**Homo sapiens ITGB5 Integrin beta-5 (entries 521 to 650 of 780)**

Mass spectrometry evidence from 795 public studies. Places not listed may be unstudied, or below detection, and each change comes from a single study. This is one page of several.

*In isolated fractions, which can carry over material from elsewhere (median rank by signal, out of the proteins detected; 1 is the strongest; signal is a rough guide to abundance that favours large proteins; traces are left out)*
- MOLM-14 cells, extracellular vesicles	rank 540 of 2800 (1 study)
- AGS cells, extracellular vesicles	rank 390 of 1400 (1 study)
- OMM2.5 cells, extracellular vesicles	rank 420 of 1600 (1 study)
- fibroblasts, mitochondria	rank 520 of 2300 (1 study)
- AGS cells, extracellular vesicles (Homo sapiens with Helicobacter pylori)	rank 450 of 1600 (1 study)
- SK-BR-3 cells, membranes	rank 570 of 2500 (1 study)
- HEK293T cells, extracellular vesicles	rank 540 of 2100 (3 studies, 520 to 560)
- myoblasts, membranes	rank 670 of 3000 (1 study)
- MRC-5 cells, membranes	rank 650 of 2800 (1 study)
- HCT116 cells, extracellular vesicles	rank 530 of 1800 (1 study)
- aorta, whole extract	rank 580 of 2000 (1 study)
- retinal pigment epithelium, mitochondria-enriched fraction	rank 860 of 4100 (1 study)
- SK-N-BE(2)-C cells, plasma membrane	rank 950 of 4900 (1 study)
- glomerulus, cellular fraction	rank 660 of 2300 (1 study)
- Caco-2 cells, membranes	rank 750 of 2600 (1 study)
- pancreatic cancer cell lines, nucleus	rank 820 of 2800 (1 study)
- virions (Zaire ebolavirus with Homo sapiens)	rank 920 of 3300 (1 study)
- ascites, extracellular vesicles	rank 870 of 2900 (1 study)
- fibroblasts, organelles (Homo sapiens with Murine respirovirus)	rank 1400 of 6700 (1 study)
- fibroblasts, organelles	rank 1400 of 6700 (1 study)
- U2OS cells, mitochondrial membranes	rank 1100 of 3600 (1 study)
- NB-EBC1 cells, plasma membrane	rank 1300 of 5000 (1 study)
- cerebral cortex, microvessels	rank 1500 of 6100 (1 study)
- engineered vascular tissue, ECM-enriched extract (guanidine)	rank 2200 of 7800 (1 study)

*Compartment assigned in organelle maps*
- plasma membrane	Flp-In 293 cells, MRC-5 cells, fibroblasts, HFFF2 cells, U2OS cells, liver, HEK293 cells, SGBS adipocytes, SGBS preadipocytes, THP-1 cells, CFBE41o- cells, A549 cells

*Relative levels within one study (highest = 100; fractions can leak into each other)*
- autonomic ganglia cancer cell lines 100, biliary tract cancer cell lines 83, thyroid cancer cells 60, central nervous system cancer cell lines 58, down to haematopoietic and lymphoid cancer cell lines 14
- HCC1569 cells 100, SK-BR-3 cells 80, HCC70 cells 76, HCC1954 cells 74, down to MCF7 cells 40
- BT-20 cells 100, HCC38 cells 47, HCC1143 cells 47, T47D cells 46, down to CAL-51 cells 28
- Kupffer cells 100, hepatic stellate cells 24, liver sinusoidal endothelial cells 8, hepatocytes 2
- foreskin fibroblasts 100, induced pluripotent stem cells 100, embryoid bodies 38
- HT-29 cells 100, induced pluripotent stem cells 92, RKO cells 41
- foreskin fibroblasts 100, embryonic stem cells 83, embryoid bodies 55
- SEM cells cell surface 100, SUP-B15 cells cell surface 4, BV-173 cells cell surface 4, TOM-1 cells cell surface 2
- Mono-Mac-6 cells 100, U-937 cells 64, MM6 cells 60, OCI-AML2 cells 60, down to THP-1 cells 20
- SH-4 cells 100, RPMI-7951 cells 88, SK-MEL-3 cells 24, A375 cells 13, down to SK-MEL-1 cells 7
- SEM cells 100, CCRF-SB cells 30, MOLT-16 cells 29, TMD5 cells 26, down to ALL-SIL cells 11
- MCF7 cells extracellular vesicles 100, ZR-75 cells extracellular vesicles 27, MDA-MB-231 cells extracellular vesicles 27, MDA-MB-453 cells extracellular vesicles 26
- KYSE-270 cells 100, SU.86.86 cells 93, TT cells 27
- fractions of trophectoderm stem cells: extracellular vesicles 100, nanovesicles 7, whole 4
- SK-N-AS cells 100, CAL-33 cells 68, Jurkat cells 28, HEK293T cells 11
- RPE1 cells 100, U2OS cells 61, HCT116 cells 27, HEK293T cells 6
- PLC/PRF/5 cells 100, SNU-387 cells 87, Huh7 cells 75, HLE cells 74, down to PH5CH hepatocytes 13
- Jurkat cells 100, SK-MEL-2 cells 14, NCI-H2030 cells 11, NCI-H1975 cells 6, down to K562 cells 2
- PANC-1 cells 100, AsPC-1 cells 83, Panc 10.05 cells 28, HPAC cells 22, down to MIA PaCa-2 cells 1
- A549 cells 100, MCF7 cells 74, U2OS cells 42, GAMG cells 32, down to HEK293 cells 1
- PLC/PRF/5 cells 100, SNU-387 cells 86, Huh7 cells 75, HLE cells 74, down to PH5CM-LTb1 cells 6
- NCI-H1437 cells culture medium 100, NCI-H1975 cells culture medium 37, NCI-H23 cells culture medium 22
- NLF cells 100, NBL-S cells 38, SH-SY5Y cells 32
- GIN31 cells 100, astrocytes 66, GIN8 cells 40, GIN28 cells 35
- NIH:OVCAR-3 cells 100, KURAMOCHI cells 79, CaOV3 cells 46, OVSAHO cells 43, down to A2780 cells 7
- fractions of DiFi cells: extracellular vesicles 100, heavy extracellular vesicles 32

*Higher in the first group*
- human 1BR3-hTERT immortalized fibroblasts; 6 Gy irradiation (48 h) vs untreated, in PBRM1 knockout cells: 1.5x (n=2)
- human 22Rv1 prostate cancer cells vs human RWPE-1 benign prostate epithelial cells; 22Rv1 prostate cancer cells vs benign RWPE-1 cells, both in MEM: 3.7x (n=3)
- human A673 Ewing sarcoma cells with doxycycline-inducible EWSR1-FLI1 shRNA; doxycycline-induced EWSR1-FLI1 knockdown vs untreated: 2.1x (n=3)
- human ASC/TERT1 adipose-derived mesenchymal stem cells carrying an empty vector; osteogenic induction for 14 days vs growth medium (day 0), mock control cells: 3.5x (n=3)
- human ASC/TERT1 adipose-derived mesenchymal stem cells carrying a control shRNA vector; osteogenic induction for 14 days vs growth medium (day 0), control shRNA cells: 2.1x (n=3)
- human bone marrow-derived mesenchymal stromal cells expanded in culture; adipogenic differentiation (14 days) vs undifferentiated: 1.8x (n=5)
- brain tissue from human donors; c9+FTLD-TDP vs healthy control: 1.8x (n=10)
- primary human coronary artery endothelial cells cultured for 7 days; 1% O2 vs 20% O2 for 7 days: 1.7x (n=5)
- cultured human cells (FamC set); Torin vs DMSO: 1.4x (n=4)
- cultured human cells; STM METTL3 inhibitor vs DMSO: 1.3x (n=4)
- human EW-22 Ewing sarcoma cells with doxycycline-inducible EWSR1-FLI1 shRNA; doxycycline-induced EWSR1-FLI1 knockdown vs untreated: 1.5x (n=3)
- frontal cortex tissue homogenates from human donors; cerebral amyloid angiopathy vs non-demented controls (Braak 0-3): 1.8x (n=5)
- human HCT116 colorectal cancer cells; CSC-enriched spheroids in serum-free 3D culture vs adherent parental cells in serum-containing medium: 1.8x (n=3)
- human HEK293T cells; CerS6-Flag transfection vs empty vector: 2x (n=4)
- differentiated human HepaRG hepatocyte-like cells; high-dose deoxynivalenol vs DMSO vehicle: 1.7x (n=4)
- human HL-60 clone 15 cells; sodium butyrate (0.5 mM, 5 days) vs undifferentiated: 1.8x (n=4)
- human HL-60 clone 15 cells; sodium butyrate plus IL-5 (5 days) vs undifferentiated: 2x (n=4)
- human HT-1080 fibrosarcoma cells; miR-940 overexpression vs control pre-miR transfection: 1.9x (n=4)
- human hTERT RPE-1 retinal pigment epithelial cells; ionizing radiation-induced senescence vs proliferating cells: 1.8x (n=4)
- human iPSC-derived cardiomyocytes; day 60 vs day 5 of maturation, cTnC D65A mutant: 3.2x (n=3)
- human induced pluripotent stem cells differentiated into keratinocytes in culture; day 17 of differentiation vs day 0: 1.8x (n=5)
- human induced pluripotent stem cells differentiated into keratinocytes in culture; passage 0 vs day 17 of differentiation: 1.5x (n=5)
- human Ff-I01 iPSCs differentiated into hepatocyte-like cells in 2D culture; day 4 of differentiation vs day 0 iPSCs: 3x (n=2)
- human Ff-I01 iPSCs differentiated into hepatocyte-like cells in 2D culture; day 7 of differentiation vs day 0 iPSCs: 3.6x (n=3)
- human Ff-I01 iPSCs differentiated into hepatocyte-like cells in 2D culture; day 9 of differentiation vs day 0 iPSCs: 3.6x (n=3)
- human Ff-I01 iPSCs differentiated into hepatocyte-like cells in 2D culture; day 11 of differentiation vs day 0 iPSCs: 3.2x (n=3); this study has 2 more such comparisons
- human K029A melanoma cells; chronic BRAF-inhibitor resistant vs parental, both DMSO-treated: 1.7x (n=3)
- human K562 cells with SNORD91A gene inactivated; PMA vs untreated, in SNORD91A-inactivated cells: 1.9x (n=4)
- lysosomes isolated by Lyso-IP from human K562 CRISPRi cells (total lysosomal extract); ATP6V1E1 knockdown vs non-targeting control: 2.3x (n=3)
- human K562 cells stably transduced with a lentiviral vector; LIN28A overexpression vs empty vector: 1.3x (n=3)
- RIPA-soluble protein fraction of human liver tissue; severe alcohol-related hepatitis vs healthy liver: 4x (n=11)
- RIPA-soluble protein fraction of human liver tissue; severe alcohol-related hepatitis vs alcohol-related cirrhosis: 2.1x (n=12)
- human LNCaP prostate cancer cells vs human RWPE-1 benign prostate epithelial cells; LNCaP prostate cancer cells vs benign RWPE-1 cells, both in MEM: 2.8x (n=3)
- human LNCaP cells grown in charcoal-stripped serum medium; 10 nM R1881 vs ethanol vehicle: 1.7x (n=3)
- human MCF10A cells; TGF-β1 (10 days) vs untreated: 1.5x (n=2)
- human MCF-7 breast cancer cells FACS-sorted from 3D spheroids; co-culture with neural progenitor cells vs spheroids alone: 1.6x (n=4)
- human MDA-MB-231 breast cancer cells; palbociclib (7 days) vs DMSO, in serum-containing medium: 1.9x (n=2)
- human MDA-MB-231 triple-negative breast cancer cells; radioresistant vs parental (radiosensitive): 2.1x (n=3)
- human NB1 neuroblastoma cells; ALKAL2 with lorlatinib vs ALKAL2 alone, 24 h: 1.4x (n=2)
- human NCI-H1975 lung carcinoma cells; TGF-beta (24 h) vs unstimulated: 2.1x (n=3)
- human pancreatic ductal adenocarcinoma cells; sotorasib (5 days) vs DMSO: 1.6x (n=3)
- human PaTu-8988T pancreatic cancer cells; 5 uM brequinar (24 h) vs DMSO: 1.3x (n=3)
- human PC3 prostate cancer cells vs human RWPE-1 benign prostate epithelial cells; PC3 prostate cancer cells vs benign RWPE-1 cells, both in MEM: 1.8x (n=3)
- human ReNcell neural stem cells differentiated into neurons; day 3 vs day 0 of neuronal induction, 2D culture: 1.5x (n=2)
- human ReNcell neural stem cells differentiated into neurons; day 8 vs day 0 of neuronal induction, 2D culture: 1.7x (n=2)
- human ReNcell neural stem cells differentiated into neurons; day 18 vs day 0 of neuronal induction, 2D culture: 3x (n=2)
- human ReNcell neural stem cells differentiated into neurons; day 8 vs day 0 of neuronal induction, 3D culture: 1.4x (n=2)
- human ReNcell neural stem cells differentiated into neurons; day 18 vs day 0 of neuronal induction, 3D culture: 1.5x (n=2)
- right ventricular myocardium of human hearts; HFrEF with right ventricular dysfunction vs non-failing donor hearts: 1.7x (n=10)
- human SH-SY5Y neuroblastoma cells; differentiated vs undifferentiated, wild type: quantified only in Diff WT (n=3)
- human SH-SY5Y neuroblastoma cells; retinoic acid in 10% FBS for 6 days vs undifferentiated: 7.2x (n=3)
- human SH-SY5Y neuroblastoma cells; retinoic acid then retinoic acid plus TPA in 10% FBS for 6 days vs undifferentiated: 3x (n=3)
- human SH-SY5Y neuroblastoma cells; retinoic acid in 3% FBS for 6 days vs undifferentiated: 5x (n=3)
- human SH-SY5Y neuroblastoma cells; differentiation for 10 days vs undifferentiated, wild type: 2.5x (n=3)
- human T-5H-FC#1 myxoid liposarcoma model cells transduced with lentiviral shRNA, grown as adherent monolayer cultures; GPX1 shRNA knockdown vs non-targeting control shRNA: 1.8x (n=3)
- laser-microdissected grey matter of temporal cortex from human post-mortem brain; semantic dementia vs non-demented controls: 1.5x (n=22)
- PMA-differentiated human THP-1 macrophages vs human THP-1 cells; PMA-differentiated M0 macrophages vs undifferentiated THP-1 monocytes: 5.7x (n=3)
- human WI-38 fibroblast cells; aging vs control: 2x

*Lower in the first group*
- human A375 melanoma cells; riboflavin-deficient vs 1 µM riboflavin medium, 144 h: 1.6x (n=5)
- human A375 melanoma cells; CR-1-31-B (10 nM, 36 h) vs DMSO: 2.8x (n=4)
- BRAF-inhibitor-resistant human A375R melanoma cells selected with PLX4032; CR-1-31-B (10 nM, 36 h) vs DMSO: 2.4x (n=4)
- human A549-ACE2 cells; tubercidin vs DMSO, SARS-CoV infected: 1.7x (n=4)
- human A549-ACE2 cells; tubercidin vs DMSO, SARS-CoV-2 infected: 1.7x (n=4)
- human stem cell-derived lung alveolar type II epithelial cells; nsp15 K290A EndoU mutant vs wild-type SARS-CoV-2 (72 h): 1.5x (n=3)
- extracellular vesicles isolated from human amniotic fluid; term vs second trimester gestation: 3x (n=6)
- primary human brain astrocytes cultured from healthy cortical tissue; SARS-CoV-2 infection vs mock: 1.5x (n=3)
- primary human brain astrocytes cultured from healthy cortical tissue; HIV-1 and SARS-CoV-2 co-infection vs mock: 1.6x (n=3)
- human BxPC-3 pancreatic ductal adenocarcinoma cells; RS-35d (20 µM, 24 h) vs DMSO vehicle: quantified only in Control (n=3)
- brain microvessels isolated from post-mortem human cortex; development group (neonates and infants) vs children and adults: 3.5x (n=10)
- human cerebral organoids derived from stem cells; day 43 vs day 0 of differentiation: 1.7x (n=4)
- human cerebral organoids derived from stem cells; day 120 vs day 0 of differentiation: 1.9x (n=4)
- 10-week cortical organoids differentiated from human induced pluripotent stem cells vs human induced pluripotent stem cells (UCLiOO017-A-1 line); cortical organoids (IDMA medium) vs undifferentiated iPSCs: 17x (n=3)
- normal human dermal fibroblasts cultured in vitro; conversion into adipocyte-like cells vs non-converted fibroblasts: 1.6x (n=6)
- human neural stem cells differentiated in culture for 14 days vs human neural stem cells in culture; 14 days of differentiation (PBS) vs undifferentiated: 2.8x (n=3)
- human neocortex-derived neuroepithelial stem cell cultures; 30 days of differentiation vs undifferentiated stem cells: 1.8x (n=3)
- human neocortex-derived neuroepithelial stem cell cultures; 120 days of differentiation vs undifferentiated stem cells: 3.6x (n=2)
- embryoid bodies differentiated from human hi12 iPSCs vs human hi12 induced pluripotent stem cells; embryoid bodies vs iPSCs: 2.6x (n=3)
- embryoid bodies differentiated from human H9 embryonic stem cells vs human H9 embryonic stem cells; embryoid body differentiation vs undifferentiated stem cells: 1.5x (n=3)
- patient-derived GNS166 glioma stem cells cultured as adherent neural stem cell cultures; 5 µM FRB56 vs untreated: 1.8x (n=4)